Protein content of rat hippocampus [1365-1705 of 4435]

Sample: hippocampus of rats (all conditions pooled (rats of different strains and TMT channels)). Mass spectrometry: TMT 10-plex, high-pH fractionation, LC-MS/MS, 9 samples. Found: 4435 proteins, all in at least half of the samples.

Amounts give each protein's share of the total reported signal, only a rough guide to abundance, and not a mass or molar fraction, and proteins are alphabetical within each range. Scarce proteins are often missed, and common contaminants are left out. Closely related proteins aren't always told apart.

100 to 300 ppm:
  Adcyap1r1
  Anp32b
  Cavin1
  Dock9
  Dtd1
  Eif2s1
  Pitpnm1
  Syngr1
  Thtpa
  Wdr44

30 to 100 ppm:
  A0A0G2JZD1
  A0A0G2K226
  Aarsd1
  Abcb1
  Abce1
  Ablim1
  Acads
  Acin1
  Actc1/Actg2/Acta2/…
  Actr3b
  Adam23
  Afdn
  Agk
  Agrn
  Ajm1
  Akap12
  Aldh3a2
  Ankfy1
  Ankmy2
  Apoa1
  App
  Araf
  Arhgap35
  Arhgap39
  Arl15
  Arl3
  Arnt2
  Arpc5
  Arpc5l
  Arsb
  Asap1
  Asns
  Ass1
  Atg3
  Atp5me
  Atp6v1f
  Bdh1
  Brsk1
  Bzw1
  Cacna1e
  Cacna2d3
  Cacng8
  Capn5
  Cast
  Ccdc6
  Cck
  Ccny
  Cd47
  Cd59
  Cdh11
  Cdh13
  Cdh2
  Cdipt
  Chm
  Chmp5
  Chordc1
  Ckap4
  Clint1
  Clpp
  Clu
  Cluh
  Cmpk1
  Cnot1
  Cntn2
  Col1a1
  Col6a1
  Commd3
  Copb1
  Copg1
  Cops3
  Cops5
  Cp
  Cplx1
  Cpne4
  Crat
  Creld1
  Csad
  Cse1l
  Cspg5
  Cst3
  Ctnna1
  Cttnbp2
  Cyp46a1
  Czib
  Dcps
  Ddx19a
  Ddx6
  Dgkg
  Dgkh
  Dglucy
  Diaph1
  Diras2
  Dmd
  Dnajc7
  Dpp7
  Dtna
  Dusp3
  Efr3b
  Eif1a
  Eif2s2
  Eif3b
  Eif3e
  Eif3f
  Eif3l
  Eif4g2
  Eif5
  Eipr1
  Elavl3
  Elavl4/Elavl2
  Eloc
  Eml2
  Epha4
  Epm2aip1
  Epn2
  Etl4
  Exoc2
  Exoc3
  Fabp3
  Fabp7
  Fahd1
  Fbxl16
  Fdps
  Fis1
  Fkbp2
  Fry
  Fxr1
  Gabbr2
  Gad1
  Galm
  Gca
  Get3
  Gna13
  Gnl1
  Gorasp2
  Gpm6a
  Grin2a
  Gsta6
  Gstk1
  H1-5
  Hapln4
  Hdgf
  Hebp1
  Hibch
  Hspa1b/Hspa1a
  Hspg2
  Htt
  Hycc2
  Ica1
  Ilf3
  Inpp1
  Ipo9
  Iqsec2
  Irgq
  Ist1
  Isyna1
  Itpa
  Kalrn
  Kcna4
  Kiaa1671
  Kif3b
  Klc2
  Kras
  Lars1
  Limch1
  Lin7a
  Lin7c
  Lmo7
  Lynx1
  Mapk8ip3
  Mccc1
  Mdp1
  Me2
  Mfn2
  Micu3
  Mmaa
  Mogs
  Mpst
  Mtmr1
  Mylk
  Naa15
  Naca
  Naxd
  Nck2
  Ndrg3
  Ndrg4
  Ndufa13
  Ndufa6
  Necab2
  Nedd8
  Nid1
  Nisch
  Nmral1
  Nmt1
  Nomo1
  Nono
  Nqo1
  Nucb1
  Nudt2
  Opalin
  Oplah
  Oxsr1
  Pacs1
  Pacs2
  Pacsin2
  Paip1
  Palmd
  Pcyt2
  Pdcd5
  Pdp1
  Pdxp
  Pfdn6
  Phf5a
  Phgdh
  Phka1
  Picalm
  Pik3r4
  Pip4k2c
  Pitrm1
  Pkp4
  Plcd1
  Plch1
  Plcl1
  Pnpo
  Ppa1
  Ppil4
  Ppp1r12a
  Ppp1r21
  Ppp1r9a
  Ppp2r2c
  Ppp2r5e
  Praf2
  Prpf8
  Prr36
  Prune1
  Psma5
  Psmb3
  Psmb4
  Psmd4
  Psmd7
  Pspc1
  Ptges3
  Purg
  Pycr3
  Rab2b
  Rab39a
  Rab4a
  Rap1b
  Rasa3
  Rasgrf2
  Rbbp4
  Rcn1
  Rgs14
  Rida
  Rnf157/Mgrn1
  Rnh1
  Robo2
  Rpl19
  Rpl32
  Rpl34
  Rpl36
  Rplp2
  Rpn2
  Rps12
  Rps13
  Rps15a
  Rps18
  Rps29
  Rps5
  S100b
  Sar1a
  Sarm1
  Scg5
  Scn1b
  Sdr39u1
  Sec13
  Sec23a
  Sec24c
  Selenbp1
  Sf3b2
  Sf3b3
  Sh3kbp1
  Sipa1l3
  Slc25a1
  Slc27a4
  Slc39a10
  Slc7a14
  Slk
  Smarcc2
  Snrpa
  Snx30
  Sorbs2
  Spag9
  Sparcl1
  Srsf3
  Stxbp6
  Suclg2
  Sult4a1
  Synpr
  Tbca
  Tbcd
  Tcerg1
  Tecpr1
  Tenm2
  Tfam
  Them4
  Thrap3
  Timm10
  Tiprl
  Tmem30a
  Tmx1
  Tmx2
  Tnik
  Tollip
  Tpr
  Trappc8
  Tst
  Ttr
  Ttyh3
  Txnl1
  Txnrd1
  Ube2i
  Upf1
  Usp7
  Vgf
  Vps26b
  Vps29
  Vps50
  Wasl
  Wipf3
  Zwint
  Zzef1